Title: ROHU_011259 – Malate dehydrogenase in Labeo rohita [A0A498LUN9]

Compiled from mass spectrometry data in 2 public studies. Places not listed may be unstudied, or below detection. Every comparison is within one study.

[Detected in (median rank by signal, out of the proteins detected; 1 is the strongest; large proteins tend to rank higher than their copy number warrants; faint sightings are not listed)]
* intestine  #250 of 2000 (1 study)
* kidney  #200 of 820 (1 study)
* kidney (Labeo rohita with Edwardsiella tarda)  #260 of 660 (1 study)